Trinucleotide repeat-containing gene 6B protein (TNRC6B), Homo sapiens (entries 1 to 152 of 304)

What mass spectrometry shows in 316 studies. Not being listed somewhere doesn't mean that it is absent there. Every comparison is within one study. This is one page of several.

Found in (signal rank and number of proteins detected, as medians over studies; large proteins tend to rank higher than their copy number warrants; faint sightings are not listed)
- NCI-H929 cells [#550 of 8500 (1 study)]
- OCI-Ly1 cells [#540 of 7900 (1 study)]
- K029A cells [#790 of 6600 (1 study)]
- LM2 cells [#870 of 7400 (1 study)]
- colon cancer cells [#810 of 6100 (1 study)]
- JJN-3 cells [#1000 of 8400 (1 study)]
- RC-K8 cells [#980 of 7800 (1 study)]
- QBI-293 cells [#1300 of 7000 (1 study)]
- KBM-7 cells [#1400 of 7500 (1 study)]
- D283 Med cells [#1600 of 9600 (1 study)]
- fibroblasts (Homo sapiens with human cytomegalovirus) [#1400 of 6600 (1 study)]
- foreskin fibroblasts [#1500 of 7200 (1 study)]
- fibroblasts (Homo sapiens with Murine respirovirus) [#1500 of 7300 (1 study)]
- renal proximal tubular epithelial cells [#1600 of 7500 (1 study)]
- renal proximal tubular epithelial cells (Homo sapiens with BK polyomavirus) [#1600 of 7500 (1 study)]
- embryoid bodies [#1600 of 7200 (1 study)]
- urothelial cells [#1600 of 7500 (1 study)]
- urothelial cells (Homo sapiens with BK polyomavirus) [#1600 of 7500 (1 study)]
- GSC456 glioblastoma stem cells [#1700 of 7000 (1 study)]
- HFFF-TERT fibroblasts (Homo sapiens with Human betaherpesvirus 5) [#1700 of 7000 (2 studies, 1100 to 2300)]
- mammary xenograft tumor (Homo sapiens with Mus musculus) [#2000 of 8100 (1 study)]
- soleus muscle [#1800 of 5800 (1 study)]
- mesangial cells [#2000 of 6800 (1 study)]
- iPSC-derived neural cells [#2200 of 8300 (1 study)]
- T-REx-293 cells [#2300 of 8900 (1 study)]
- fibroblasts [#2000 of 7000 (2 studies, 1500 to 2500)]
- mesenchymal stem cells [#2000 of 6900 (2 studies, 1300 to 2800)]
- LPS141 cells [#2100 of 6600 (1 study)]
- luminal progenitor cells [#2000 of 5800 (1 study)]
- cultured breast cell line [#2200 of 6900 (1 study)]
- HFFF2 cells (Homo sapiens with Human betaherpesvirus 5) [#2200 of 6800 (1 study)]
- giant cell tumor of bone cells [#2200 of 7000 (1 study)]
- bone marrow mesenchymal stem cells [#2200 of 7100 (1 study)]
- NCI-H2030 cells [#2100 of 6200 (1 study)]
- osteosarcoma cells [#2300 of 7100 (1 study)]
- THP-1 macrophages (Homo sapiens with Vaccinia virus) [#2300 of 7200 (1 study)]
- RKO cells [#2300 of 7000 (5 studies, 2000 to 4800)]
- HEK293 Flp-In cells [#2600 of 8400 (1 study)]
- fibroblasts (Homo sapiens with Human betaherpesvirus 5) [#2400 of 6900 (1 study)]
- 1321N1 cells [#3000 of 11000 (1 study)]
- T2 cells [#2000 of 4700 (1 study)]
- THP-1 macrophages [#2200 of 5500 (3 studies, 1100 to 2900)]
- SK-MEL-28 cells [#3100 of 11000 (1 study)]
- HFFF-TERT fibroblasts [#2500 of 6900 (2 studies, 1400 to 3600)]
- 1BR3-hTERT cells [#2600 of 7400 (1 study)]
- LS180 cells [#3200 of 11000 (1 study)]
- tumor [#2400 of 6200 (1 study)]
- MRC-5 cells (Homo sapiens with Simian adenovirus Y25 with Severe acute respiratory syndrome coronavirus 2) [#2400 of 5900 (1 study)]
- bone marrow plasma cells [#2400 of 5900 (1 study)]
- transplanted colon organoids [#2600 of 6700 (1 study)]
- SUM159PT cells [#2500 of 6400 (3 studies, 2000 to 3200)]
- HFFF-TERT fibroblasts (Homo sapiens with Vaccinia virus) [#2600 of 6900 (2 studies, 1500 to 3700)]
- MM.1S cells [#2800 of 7600 (2 studies, 1700 to 3800)]
- skeletal muscle fibers [#1800 of 3200 (1 study)]
- SK-OV-3 cells [#2100 of 3900 (1 study)]
- A-498 cells [#2800 of 7400 (1 study)]
- HPAC cells [#2600 of 6100 (1 study)]
- MD55A3 cells [#3000 of 7700 (1 study)]
- SNU-C5 cells (Homo sapiens with Escherichia coli) [#3200 of 9100 (1 study)]
- T-ALL cells [#2900 of 7500 (1 study)]
- Hs 578T cells [#2500 of 5500 (1 study)]
- SW1990 cells [#2900 of 7000 (1 study)]
- U2OS cells [#3000 of 7400 (9 studies, middle half 2700 to 4400)]
- iPSC-derived neuronal cells [#3000 of 7600 (1 study)]
- KMS-34 cells [#2400 of 4700 (1 study)]
- SNU-C5 cells [#3100 of 8000 (1 study)]
- NALM-6 cells [#3100 of 8100 (1 study)]
- SW480 cells [#3100 of 7900 (3 studies, 2000 to 6300)]
- WM239A cells [#3000 of 7200 (1 study)]
- MRC-5 cells [#2700 of 5900 (1 study)]
- DAOY cells [#3000 of 7000 (1 study)]
- cancer cell lines [#3000 of 6900 (2 studies, 2300 to 3700)]
- HT-1080 cells [#3400 of 8500 (2 studies, 2600 to 4100)]
- MDA-MB-468 cells [#3300 of 8200 (2 studies, 3200 to 3500)]
- MIA PaCa-2 cells [#3000 of 6500 (2 studies, 2900 to 3100)]
- motor cortex [#2000 of 3000 (1 study)]
- HFFF2 cells [#3100 of 6700 (1 study)]
- KM12L4a cells [#2800 of 5600 (1 study)]
- SW620 cells [#3300 of 7900 (1 study)]
- A375 cells [#3200 of 7400 (4 studies, 3200 to 4800)]
- LNCaP AI cells [#3100 of 6700 (1 study)]
- kidney tubular epithelial cells [#3600 of 9200 (1 study)]
- TIG-3 cells [#3100 of 6700 (1 study)]
- KM12 cells [#3100 of 6700 (1 study)]
- A549-ACE2 cells [#3000 of 6300 (1 study)]
- SK-MEL-239 cells [#2600 of 4700 (1 study)]
- osteoblasts [#3300 of 7100 (1 study)]
- blastocyst [#3000 of 5800 (1 study)]
- Flp-In 293 cells [#3400 of 7700 (1 study)]
- Panc 10.05 cells [#2900 of 5500 (1 study)]
- HCT116 cells [#3200 of 6700 (11 studies, middle half 2900 to 3600)]
- pancreatic cancer cell lines [#2300 of 3500 (1 study)]
- A549-hACE2 cells [#3200 of 6700 (1 study)]
- HBEC3-KT cells [#2700 of 4600 (1 study)]
- MDA-MB-231 cells [#3200 of 6400 (13 studies, middle half 2200 to 4000)]
- A549-ACE2 cells (Homo sapiens with Severe acute respiratory syndrome coronavirus 2) [#3200 of 6300 (1 study)]
- A549-hACE2 cells (Homo sapiens with Severe acute respiratory syndrome coronavirus 2) [#3300 of 6700 (1 study)]
- SCC13 cells [#2700 of 4400 (1 study)]
- OVCAR-8 cells [#3300 of 6600 (1 study)]
- SEM cells [#3600 of 8100 (1 study)]
- 451Lu cells [#2600 of 4000 (1 study)]
- Mast97 cells [#3800 of 8700 (1 study)]
- Calu-3 cells (Homo sapiens with Severe acute respiratory syndrome coronavirus 2) [#3600 of 7400 (2 studies, 3300 to 3900)]
- MDA-MB-231-LM2 cells [#3100 of 5600 (1 study)]
- U937 cells [#3500 of 6800 (2 studies, 2700 to 4300)]
- hTERT RPE-1 cells [#3700 of 7800 (2 studies, 3000 to 4500)]
- BT-549 cells [#3600 of 7200 (2 studies, 2700 to 4500)]
- Ewing sarcoma cells [#3600 of 7300 (1 study)]
- MCF10A cells [#3400 of 6300 (3 studies, 3200 to 6200)]
- HEK293T cells [#3600 of 7100 (20 studies, middle half 2800 to 4300)]
- NB1 cells [#3900 of 8300 (2 studies, 2200 to 5700)]
- Flp-In T-REx 293 cells [#3900 of 8300 (1 study)]
- DLD-1 cells [#3500 of 6600 (5 studies, 1500 to 5700)]
- OV81.2 cells [#3700 of 7200 (1 study)]
- HEK293 cells [#3600 of 7100 (21 studies, middle half 3500 to 4500)]
- lymphoma cell lines [#4100 of 9100 (1 study)]
- SKOV3-IP1 cells [#3400 of 6300 (1 study)]
- A549 cells (Homo sapiens with Simian adenovirus Y25 with Severe acute respiratory syndrome coronavirus 2) [#3500 of 6400 (1 study)]
- A549 cells [#3800 of 7400 (9 studies, middle half 3600 to 5000)]
- colon organoids [#3600 of 6800 (1 study)]
- Calu-3 cells [#3800 of 7400 (1 study)]
- 293T cells (Homo sapiens with Severe acute respiratory syndrome coronavirus 2) [#3900 of 7600 (1 study)]
- PANC-1 cells [#3800 of 7200 (4 studies, 2900 to 4800)]
- 293T cells [#3900 of 7600 (1 study)]
- A549 cells (Homo sapiens with Influenza A virus) [#4200 of 8800 (2 studies, 3600 to 4800)]
- BJ-5ta cells [#3600 of 6400 (1 study)]
- LNCaP cells [#4000 of 7800 (2 studies, 3600 to 4400)]
- HAP1 cells [#3900 of 7400 (6 studies, 2200 to 5300)]
- cancer-associated fibroblasts [#3600 of 6400 (1 study)]
- lung tumor [#3100 of 4700 (1 study)]
- ARPE-19 cells [#4100 of 8300 (1 study)]
- Merkel cell carcinoma xenograft tumor (Homo sapiens with Mus musculus) [#4700 of 11000 (1 study)]
- MOLT-4 cells [#3400 of 5600 (2 studies, 3100 to 3700)]
- HaCaT cells (Homo sapiens with Human alphaherpesvirus 1) [#3400 of 5800 (1 study)]
- glioblastoma cells [#4200 of 8700 (2 studies, 3200 to 5200)]
- MAST109 cells [#4200 of 8700 (1 study)]
- AsPC-1 cells [#3700 of 6700 (1 study)]
- COR-L24 cells [#4200 of 8500 (1 study)]
- VL-17A cells [#3600 of 6100 (1 study)]
- PC-3 cells [#3900 of 7200 (4 studies, 1800 to 4800)]
- valve interstitial cells [#4000 of 7600 (1 study)]
- Jurkat cells [#4100 of 7600 (6 studies, 860 to 5200)]
- K562 cells [#3900 of 7100 (9 studies, middle half 3500 to 4100)]
- SCaBER cells [#3400 of 5400 (1 study)]
- Caco-2 cells [#4000 of 7400 (1 study)]
- testis [#3600 of 5700 (1 study)]
- BT-20 cells [#4200 of 8100 (1 study)]
- HEK293T cells (Homo sapiens with Severe acute respiratory syndrome coronavirus 2) [#3400 of 5200 (1 study)]
- embryonic stem cells [#4500 of 9000 (3 studies, 3900 to 5000)]
- RCC4 cells [#3800 of 6300 (1 study)]
- GAMG cells [#3900 of 6600 (1 study)]
- MFM223 and MDA-MB-231 cells [#4000 of 6900 (1 study)]